Title: Dmel\CG8475 (Phosphorylase b kinase regulatory subunit), Drosophila melanogaster

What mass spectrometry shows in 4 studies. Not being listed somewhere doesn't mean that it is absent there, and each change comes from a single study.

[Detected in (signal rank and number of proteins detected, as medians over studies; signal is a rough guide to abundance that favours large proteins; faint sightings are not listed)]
prepupa; rank 2700 of 6900 (1 study)
larva; rank 2600 of 5000 (1 study)

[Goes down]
salm knockdown vs wild type, in indirect flight muscles of adult Drosophila melanogaster: 4.6x (n=2)

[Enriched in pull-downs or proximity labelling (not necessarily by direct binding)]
anti-BRP immunoprecipitation vs IgG control, in immunoprecipitates from synaptosome preparations of adult Drosophila melanogaster heads: 10x (n=4)
HA-LUBEL 1-872 pull-down vs LacZ control, in anti-HA pull-downs from body-wall carcass of third-instar Drosophila melanogaster larvae expressing the transgene in muscle (Mef2-GAL4): 10x (n=2)

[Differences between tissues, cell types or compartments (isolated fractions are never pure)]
jump muscle vs flight muscle, in Drosophila melanogaster: 8x lower (n=2)